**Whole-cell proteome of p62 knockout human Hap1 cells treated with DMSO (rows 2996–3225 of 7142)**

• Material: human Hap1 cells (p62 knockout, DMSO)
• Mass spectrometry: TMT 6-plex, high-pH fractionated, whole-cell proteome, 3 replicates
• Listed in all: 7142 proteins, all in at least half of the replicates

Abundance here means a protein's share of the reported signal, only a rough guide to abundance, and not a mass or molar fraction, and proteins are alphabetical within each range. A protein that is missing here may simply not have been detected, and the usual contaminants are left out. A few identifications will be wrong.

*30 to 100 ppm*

| gene name | accession | name |
| --- | --- | --- |
| AAAS | Q9NRG9 | Aladin |
| ABCA3 | Q99758 | Phospholipid-transporting ATPase ABCA3 |
| ABCF3 | Q9NUQ8 | ATP-binding cassette sub-family F member 3 |
| ABHD10 | Q9NUJ1 | Palmitoyl-protein thioesterase ABHD10, mitochondrial |
| ACADSB | P45954 | Short/branched chain specific acyl-CoA dehydrogenase, mitochondrial |
| ACOT13 | Q9NPJ3 | Acyl-coenzyme A thioesterase 13 |
| ACTR10 | Q9NZ32 | Actin-related protein 10 |
| ALDOC | P09972 | Fructose-bisphosphate aldolase C |
| APOO | Q9BUR5 | MICOS complex subunit MIC26 |
| ARAP1 | Q96P48 | Arf-GAP with Rho-GAP domain, ANK repeat and PH domain-containing protein 1 |
| ARL2 | P36404 | ADP-ribosylation factor-like protein 2 |
| ARPP19 | P56211 | cAMP-regulated phosphoprotein 19 |
| ATG4B | Q9Y4P1 | Cysteine protease ATG4B |
| ATP6V1D | Q9Y5K8 | V-type proton ATPase subunit D |
| ATPAF1 | Q5TC12 | ATP synthase mitochondrial F1 complex assembly factor 1 |
| B3GAT3 | O94766 | Galactosylgalactosylxylosylprotein 3-beta-glucuronosyltransferase 3 |
| BBX | Q8WY36 | HMG box transcription factor BBX |
| C18orf32 | Q8TCD1 | UPF0729 protein C18orf32 |
| C1orf50 | Q9BV19 | Uncharacterized protein C1orf50 |
| CBL | P22681 | E3 ubiquitin-protein ligase CBL |
| CCDC51 | Q96ER9 | Mitochondrial potassium channel |
| CCDC9 | Q9Y3X0 | Coiled-coil domain-containing protein 9 |
| CD63 | P08962 | CD63 antigen |
| CDC123 | O75794 | Translation initiation factor eIF2 assembly protein |
| CDC16 | Q13042 | Cell division cycle protein 16 homolog |
| CDC42EP4 | Q9H3Q1 | Cdc42 effector protein 4 |
| CDC6 | Q99741 | Cell division control protein 6 homolog |
| CERS2 | Q96G23 | Ceramide synthase 2 |
| CHAC2 | Q8WUX2 | Glutathione-specific gamma-glutamylcyclotransferase 2 |
| CHID1 | Q9BWS9 | Chitinase domain-containing protein 1 |
| CISD2 | Q8N5K1 | CDGSH iron-sulfur domain-containing protein 2 |
| CKAP2L | Q8IYA6 | Cytoskeleton-associated protein 2-like |
| CKS1B | P61024 | Cyclin-dependent kinases regulatory subunit 1 |
| CLCN3 | P51790 | H(+)/Cl(-) exchange transporter 3 |
| CNBP | P62633 | CCHC-type zinc finger nucleic acid binding protein |
| CNNM3 | Q8NE01 | Metal transporter CNNM3 |
| CNOT9 | Q92600 | CCR4-NOT transcription complex subunit 9 |
| COMMD3-BMI1 | R4GMX3 | Polycomb complex protein BMI-1 |
| COPG2 | Q9UBF2 | Coatomer subunit gamma-2 |
| COPZ1 | P61923 | Coatomer subunit zeta-1 |
| COTL1 | Q14019 | Coactosin-like protein |
| CPLX1 | O14810 | Complexin-1 |
| CRACR2A | Q9BSW2 | EF-hand calcium-binding domain-containing protein 4B |
| CRIPT | Q9P021 | Cysteine-rich PDZ-binding protein |
| CSTB | P04080 | Cystatin-B |
| CTSA | P10619 | Lysosomal protective protein |
| CTTNBP2NL | Q9P2B4 | CTTNBP2 N-terminal-like protein |
| DACH1 | Q9UI36 | Dachshund homolog 1 |
| DAG1 | Q14118 | Dystroglycan 1 |
| DCPS | Q96C86 | m7GpppX diphosphatase |
| DDX56 | Q9NY93 | Probable ATP-dependent RNA helicase DDX56 |
| DHODH | Q02127 | Dihydroorotate dehydrogenase (quinone), mitochondrial |
| DHPS | P49366 | Deoxyhypusine synthase |
| DIMT1 | Q9UNQ2 | Dimethyladenosine transferase |
| DIS3L2 | Q8IYB7 | DIS3-like exonuclease 2 |
| DNAJB4 | Q9UDY4 | DnaJ homolog subfamily B member 4 |
| DNAJC19 | Q96DA6 | Mitochondrial import inner membrane translocase subunit TIM14 |
| DPH5 | Q9H2P9 | Diphthine methyl ester synthase |
| DRAP1 | Q14919 | Dr1-associated corepressor |
| DUS3L | Q96G46 | tRNA-dihydrouridine(47) synthase [NAD(P)(+)]-like |
| DYNC2H1 | Q8NCM8 | Cytoplasmic dynein 2 heavy chain 1 |
| ECE1 | P42892 | Endothelin-converting enzyme 1 |
| ECT2 | Q9H8V3 | Protein ECT2 |
| EIF1AD | Q8N9N8 | Probable RNA-binding protein EIF1AD |
| EIF2B2 | P49770 | Translation initiation factor eIF2B subunit beta |
| EMG1 | Q92979 | Ribosomal RNA small subunit methyltransferase NEP1 |
| ENOSF1 | Q7L5Y1 | Mitochondrial enolase superfamily member 1 |
| EP400 | Q96L91 | E1A-binding protein p400 |
| ERGIC3 | Q9Y282 | Endoplasmic reticulum-Golgi intermediate compartment protein 3 |
| ERMP1 | Q7Z2K6 | Endoplasmic reticulum metallopeptidase 1 |
| EXOSC2 | Q13868 | Exosome complex component RRP4 |
| FAM111B | Q6SJ93 | Serine protease FAM111B |
| FAM177A1 | Q8N128 | Protein FAM177A1 |
| FARP1 | Q9Y4F1 | FERM, ARHGEF and pleckstrin domain-containing protein 1 |
| FAU | E9PR30 | FAU ubiquitin like and ribosomal protein S30 fusion |
| FHOD1 | Q9Y613 | FH1/FH2 domain-containing protein 1 |
| FKBP2 | P26885 | Peptidyl-prolyl cis-trans isomerase FKBP2 |
| FKBP9 | O95302 | Peptidyl-prolyl cis-trans isomerase FKBP9 |
| FLAD1 | Q8NFF5 | FAD synthase |
| FNBP1 | Q96RU3 | Formin-binding protein 1 |
| FRYL | O94915 | Protein furry homolog-like |
| FUT8 | Q9BYC5 | Alpha-(1,6)-fucosyltransferase |
| GATAD2B | Q8WXI9 | Transcriptional repressor p66-beta |
| GATD3 | P0DPI2 | Glutamine amidotransferase-like class 1 domain-containing protein 3, mitochondrial |
| GDAP1 | Q8TB36 | Ganglioside-induced differentiation-associated protein 1 |
| GDE1 | Q9NZC3 | Glycerophosphodiester phosphodiesterase 1 |
| GGCT | O75223 | Gamma-glutamylcyclotransferase |
| GLT8D1 | Q68CQ7 | Glycosyltransferase 8 domain-containing protein 1 |
| GNE | Q9Y223 | Bifunctional UDP-N-acetylglucosamine 2-epimerase/N-acetylmannosamine kinase |
| GPCPD1 | Q9NPB8 | Glycerophosphocholine phosphodiesterase GPCPD1 |
| GRHPR | Q9UBQ7 | Glyoxylate reductase/hydroxypyruvate reductase |
| GTF3C2 | Q8WUA4 | General transcription factor 3C polypeptide 2 |
| GTPBP6 | O43824 | Putative GTP-binding protein 6 |
| H2AC21 | Q8IUE6 | Histone H2A type 2-B |
| HAUS1 | Q96CS2 | HAUS augmin-like complex subunit 1 |
| HAUS3 | Q68CZ6 | HAUS augmin-like complex subunit 3 |
| HAUS8 | Q9BT25 | HAUS augmin-like complex subunit 8 |
| HMCES | Q96FZ2 | Abasic site processing protein HMCES |
| HMOX1 | P09601 | Heme oxygenase 1 |
| HSBP1 | O75506 | Heat shock factor-binding protein 1 |
| IGFBP2 | P18065 | Insulin-like growth factor-binding protein 2 |
| IMP3 | Q9NV31 | U3 small nucleolar ribonucleoprotein protein IMP3 |
| INF2 | Q27J81 | Inverted formin-2 |
| IWS1 | Q96ST2 | Protein IWS1 homolog |
| L2HGDH | Q9H9P8 | L-2-hydroxyglutarate dehydrogenase, mitochondrial |
| LAMTOR1 | Q6IAA8 | Ragulator complex protein LAMTOR1 |
| LEO1 | Q8WVC0 | RNA polymerase-associated protein LEO1 |
| LRRC41 | Q15345 | Leucine-rich repeat-containing protein 41 |
| LRRC8A | Q8IWT6 | Volume-regulated anion channel subunit LRRC8A |
| LSM12 | Q3MHD2 | Protein LSM12 |
| LSM4 | Q9Y4Z0 | U6 snRNA-associated Sm-like protein LSm4 |
| MAN1A1 | P33908 | Mannosyl-oligosaccharide 1,2-alpha-mannosidase IA |
| MAPRE2 | Q15555 | Microtubule-associated protein RP/EB family member 2 |
| MARCHF5 | Q9NX47 | E3 ubiquitin-protein ligase MARCHF5 |
| METTL9 | Q9H1A3 | Protein-L-histidine N-pros-methyltransferase |
| MRPS17 | Q9Y2R5 | Small ribosomal subunit protein uS17m |
| MSMO1 | Q15800 | Methylsterol monooxygenase 1 |
| MT-CO2 | P00403 | Cytochrome c oxidase subunit 2 |
| MTFR1 | Q15390 | Mitochondrial fission regulator 1 |
| MTIF2 | P46199 | Translation initiation factor IF-2, mitochondrial |
| MTMR12 | Q9C0I1 | Myotubularin-related protein 12 |
| MTNAP1 | Q9BSJ5 | Mitochondrial nucleoid-associated protein 1 |
| MTR | Q99707 | Methionine synthase |
| MVD | P53602 | Diphosphomevalonate decarboxylase |
| MYD88 | Q99836 | Myeloid differentiation primary response protein MyD88 |
| NCBP3 | Q53F19 | Nuclear cap-binding protein subunit 3 |
| NCOR1 | O75376 | Nuclear receptor corepressor 1 |
| NCSTN | Q92542 | Nicastrin |
| NDUFA11 | Q86Y39 | NADH dehydrogenase [ubiquinone] 1 alpha subcomplex subunit 11 |
| NECAP2 | Q9NVZ3 | Adaptin ear-binding coat-associated protein 2 |
| NENF | Q9UMX5 | Neudesin |
| NOL7 | Q9UMY1 | U3 small nucleolar RNA-associated protein NOL7 |
| NOP53 | Q9NZM5 | Ribosome biogenesis protein NOP53 |
| NOP9 | Q86U38 | Nucleolar protein 9 |
| NRBP1 | Q9UHY1 | Nuclear receptor-binding protein |
| NSA2 | O95478 | Ribosome biogenesis protein NSA2 homolog |
| NSD3 | Q9BZ95 | Histone-lysine N-methyltransferase NSD3 |
| NUBP1 | P53384 | Cytosolic Fe-S cluster assembly factor NUBP1 |
| NUDCD2 | Q8WVJ2 | NudC domain-containing protein 2 |
| NUMB | P49757 | Protein numb homolog |
| OSBPL3 | Q9H4L5 | Oxysterol-binding protein-related protein 3 |
| PDCD4 | Q53EL6 | Programmed cell death protein 4 |
| PEX3 | P56589 | Peroxisomal biogenesis factor 3 |
| PHC2 | Q8IXK0 | Polyhomeotic-like protein 2 |
| PHF10 | Q8WUB8 | PHD finger protein 10 |
| PIGK | Q92643 | GPI-anchor transamidase |
| PIK3R4 | Q99570 | Phosphoinositide 3-kinase regulatory subunit 4 |
| PITHD1 | Q9GZP4 | PITH domain-containing protein 1 |
| PLSCR1 | O15162 | Phospholipid scramblase 1 |
| POLR1D | P0DPB5 | Protein POLR1D, isoform 2 |
| PPIL3 | Q9H2H8 | Peptidyl-prolyl cis-trans isomerase-like 3 |
| PPP4C | P60510 | Serine/threonine-protein phosphatase 4 catalytic subunit |
| PREB | Q9HCU5 | Guanine nucleotide-exchange factor SEC12 |
| PRKCD | Q05655 | Protein kinase C delta type |
| PRPS1 | P60891 | Ribose-phosphate pyrophosphokinase 1 |
| PTDSS2 | Q9BVG9 | Phosphatidylserine synthase 2 |
| PTGR1 | Q14914 | Prostaglandin reductase 1 |
| PTP4A2 | Q12974 | Protein tyrosine phosphatase type IVA 2 |
| PURA | Q00577 | Transcriptional activator protein Pur-alpha |
| PUS1 | Q9Y606 | Pseudouridylate synthase 1 homolog |
| PVR | P15151 | Poliovirus receptor |
| QSER1 | Q2KHR3 | Glutamine and serine-rich protein 1 |
| RAB13 | P51153 | Ras-related protein Rab-13 |
| RAB24 | Q969Q5 | Ras-related protein Rab-24 |
| RAB30 | Q15771 | Ras-related protein Rab-30 |
| RAF1 | P04049 | RAF proto-oncogene serine/threonine-protein kinase |
| RDH14 | Q9HBH5 | Retinol dehydrogenase 14 |
| RPIA | P49247 | Ribose-5-phosphate isomerase |
| RPRD1A | Q96P16 | Regulation of nuclear pre-mRNA domain-containing protein 1A |
| RSU1 | Q15404 | Ras suppressor protein 1 |
| RWDD1 | Q9H446 | RWD domain-containing protein 1 |
| SARAF | Q96BY9 | Store-operated calcium entry-associated regulatory factor |
| SCLY | Q96I15 | Selenocysteine lyase |
| SDC1 | P18827 | Syndecan-1 |
| SDE2 | Q6IQ49 | Splicing regulator SDE2 |
| SDF2L1 | Q9HCN8 | Stromal cell-derived factor 2-like protein 1 |
| SEC11A | P67812 | Signal peptidase complex catalytic subunit SEC11A |
| SEPHS1 | P49903 | Selenide, water dikinase 1 |
| SIRT1 | Q96EB6 | NAD-dependent protein deacetylase sirtuin-1 |
| SLC43A2 | Q8N370 | Large neutral amino acids transporter small subunit 4 |
| SLC44A1 | Q8WWI5 | Choline transporter-like protein 1 |
| SLC44A2 | Q8IWA5 | Choline transporter-like protein 2 |
| SLC7A2 | P52569 | Cationic amino acid transporter 2 |
| SNCA | P37840 | Alpha-synuclein |
| SNIP1 | Q8TAD8 | Smad nuclear-interacting protein 1 |
| SNRPF | P62306 | Small nuclear ribonucleoprotein F |
| SORBS3 | O60504 | Vinexin |
| SSR4 | P51571 | Translocon-associated protein subunit delta |
| STARD7 | Q9NQZ5 | StAR-related lipid transfer protein 7, mitochondrial |
| STK39 | Q9UEW8 | STE20/SPS1-related proline-alanine-rich protein kinase |
| STK4 | Q13043 | Serine/threonine-protein kinase 4 |
| STMN2 | Q93045 | Stathmin-2 |
| STX8 | Q9UNK0 | Syntaxin-8 |
| SYNRG | Q9UMZ2 | Synergin gamma |
| TAF7 | Q15545 | Transcription initiation factor TFIID subunit 7 |
| TBRG4 | Q969Z0 | FAST kinase domain-containing protein 4 |
| TCF20 | Q9UGU0 | Transcription factor 20 |
| THADA | Q6YHU6 | tRNA (32-2'-O)-methyltransferase regulator THADA |
| THEM6 | Q8WUY1 | Protein THEM6 |
| THOC7 | Q6I9Y2 | THO complex subunit 7 |
| TIGAR | Q9NQ88 | Fructose-2,6-bisphosphatase TIGAR |
| TIPIN | Q9BVW5 | TIMELESS-interacting protein |
| TMCC3 | Q9ULS5 | Transmembrane and coiled-coil domain protein 3 |
| TMT1A | Q9H8H3 | Thiol S-methyltransferase TMT1A |
| TNPO2 | O14787 | Transportin-2 |
| TPM2 | P07951 | Tropomyosin beta chain |
| TRAM1 | Q15629 | Translocating chain-associated membrane protein 1 |
| TRIP6 | Q15654 | Thyroid receptor-interacting protein 6 |
| TRNT1 | Q96Q11 | CCA tRNA nucleotidyltransferase 1, mitochondrial |
| TRUB1 | Q8WWH5 | Pseudouridylate synthase TRUB1 |
| TSEN34 | Q9BSV6 | tRNA-splicing endonuclease subunit Sen34 |
| TXNDC17 | Q9BRA2 | Thioredoxin domain-containing protein 17 |
| UBA5 | Q9GZZ9 | Ubiquitin-like modifier-activating enzyme 5 |
| UBE4A | Q14139 | Ubiquitin conjugation factor E4 A |
| UBL5 | Q9BZL1 | Ubiquitin-like protein 5 |
| UBP1 | Q9NZI7 | Upstream-binding protein 1 |
| UNC119B | A6NIH7 | Protein unc-119 homolog B |
| UQCC2 | Q9BRT2 | Ubiquinol-cytochrome c reductase complex assembly factor 2 |
| USP16 | Q9Y5T5 | Ubiquitin carboxyl-terminal hydrolase 16 |
| VKORC1L1 | Q8N0U8 | Vitamin K epoxide reductase complex subunit 1-like protein 1 |
| VTI1B | Q9UEU0 | Vesicle transport through interaction with t-SNAREs homolog 1B |
| WASHC5 | Q12768 | WASH complex subunit 5 |
| WBP2 | Q969T9 | WW domain-binding protein 2 |
| ZC3H7A | Q8IWR0 | Zinc finger CCCH domain-containing protein 7A |
| ZFP91 | Q96JP5 | E3 ubiquitin-protein ligase ZFP91 |
| ZHX2 | Q9Y6X8 | Zinc fingers and homeoboxes protein 2 |
| ZNF143 | P52747 | Zinc finger protein 143 |
| ZNF384 | Q8TF68 | Zinc finger protein 384 |
| ZNF830 | Q96NB3 | Zinc finger protein 830 |
| ZNHIT6 | Q9NWK9 | Box C/D snoRNA protein 1 |